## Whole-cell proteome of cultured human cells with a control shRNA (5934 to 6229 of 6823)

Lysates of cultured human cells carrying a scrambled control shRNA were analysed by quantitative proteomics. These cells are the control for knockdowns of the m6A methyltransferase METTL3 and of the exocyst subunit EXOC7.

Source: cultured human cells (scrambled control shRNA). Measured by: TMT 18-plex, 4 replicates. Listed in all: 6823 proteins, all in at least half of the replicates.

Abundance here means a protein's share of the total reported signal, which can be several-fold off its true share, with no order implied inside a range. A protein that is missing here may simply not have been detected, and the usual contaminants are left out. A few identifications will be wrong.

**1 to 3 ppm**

- ABCA1
- ACD
- ALDH3A1
- AMDHD1
- ANKRD10
- AP1AR
- ARL6
- ASS1
- AURKB
- BACH1
- BLM
- BLTP2
- CARD10
- CBX4
- CCNT1
- CCNYL1
- CDKN1A
- CGAS
- CHIC2
- COMMD8
- CUEDC1
- CWC25
- DCUN1D3
- DDX47
- DECR2
- DEF6
- ECD
- EED
- EFEMP1
- EXOC6B
- EYA3
- FAM120C
- FBXO3
- FBXO38
- FGD6
- GMNN
- HDAC7
- HIRA
- HJURP
- IFT140
- INPP5A
- KCTD2
- KIFAP3
- KIRREL1
- LIN37
- LOX
- MACROH2A1
- MAP4K3
- MCM3AP
- MFSD6
- MMAA
- NAA38
- NFX1
- NOL9
- NR2C2
- NUDT22
- P2RX4
- PAK1IP1
- PARP9
- PBX2
- PDK2
- PNISR
- PRMT9
- PTK6
- QSER1
- RBL1
- RC3H1
- SAMD9L
- SGF29
- SHFL
- SHISA2
- SHQ1
- SLC25A17
- SLC39A10
- SLC41A2
- SMPDL3A
- SNX11
- STAMBPL1
- TBC1D8
- TCF25
- TCP11L1
- TEX2
- THTPA
- TNS2
- TRAPPC2
- TRIM11
- TTL
- UBFD1
- USP12
- VSTM2L
- ZKSCAN8
- ZNF316
- ZNF318

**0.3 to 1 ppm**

- ABL2
- ABLIM3
- ADAT1
- ADCY7
- ALDH1L1
- AMFR
- ANKRD44
- AP5B1
- AP5M1
- APOBEC3B
- APOBEC3F
- ARHGAP42
- ARL13B
- ASPM
- ASXL1
- B4GALT7
- BACC1
- BBS10
- BBS7
- BRIX1
- C1orf52
- CADM4
- CAMKMT
- CASP1
- CBR4
- CCDC102A
- CCDC85B
- CCN3
- CCND3
- CD320
- CEP192
- CHUK
- CLCC1
- COP1
- COQ7
- COQ8B
- CXorf38
- CYB5R4
- DDX10
- DDX18
- DDX49
- DDX56
- DENND11
- DGUOK
- DHX33
- DMAC2
- DNAJB9
- DNASE1L1
- DPYD
- DTD2
- EDEM1
- EMSY
- ENGASE
- ERCC6
- EXOG
- EXTL3
- FAM76A
- FAM83D
- FANCI
- FAS
- FBXL4
- FBXO30
- FDX2
- FOSL2
- FOXRED2
- GANC
- GCNT1
- GDAP2
- GIGYF1
- GNB5
- GORASP1
- GPAM
- GPC1
- GPCPD1
- GPN2
- GPN3
- GRAMD4
- GRK6
- GTF3C2
- HELZ
- HMG20B
- ICE1
- IMPACT
- INTS4
- INTS9
- ITGB3
- ITM2B
- JOSD1
- KAT8
- KCTD9
- KDM3A
- KIAA0930
- KIF22
- KLHL22
- KLHL4
- KMT2A
- LIMK1
- LRATD2
- LZTR1
- MAST3
- MAU2
- MCUB
- MED12
- MED6
- MGRN1
- MIB2
- MOB2
- MOCS1
- MPHOSPH10
- MRM2
- MTARC2
- MTFR1L
- MUL1
- NAGLU
- NFAT5
- NGRN
- NOL3
- NSUN4
- NUP42
- NUS1
- PARP2
- PATJ
- PDCD2
- PDE7A
- PDK1
- PDZD8
- PHC3
- PHF14
- PHRF1
- PITPNC1
- PITPNM1
- PITPNM3
- PLD1
- PMS2CL
- PPFIBP2
- PPP6R2
- PRSS23
- PTOV1
- QPCTL
- RAD54L2
- RALGPS2
- RCSD1
- RNASEL
- RRP8
- RWDD3
- SCAPER
- SCNM1
- SEC22A
- SECISBP2L
- SERAC1
- SERPINE2
- SESTD1
- SFSWAP
- SFT2D3
- SGSH
- SHROOM1
- SIPA1L1
- SIRT6
- SIX4
- SLC25A21
- SLC25A44
- SLC5A6
- SNCG
- SNX13
- SNX33
- SPG7
- SPINT1
- SPTY2D1
- SUMF1
- SYF2
- TAPBPL
- TAPT1
- TBC1D25
- TENT4B
- TEX10
- TFPI2
- TGFBI
- TIMELESS
- TMA16
- TMCC1
- TMEM131
- TMEM50B
- TRAF3
- TRAF3IP1
- TRERF1
- TRIM22
- TRMT61B
- TTC39B
- TUBGCP5
- TUFT1
- TWSG1
- TXNL4B
- UBIAD1
- USP54
- VASN
- VHL
- WDR25
- WDR4
- WDR83
- YEATS4
- ZBTB7A
- ZMAT2
- ZNF511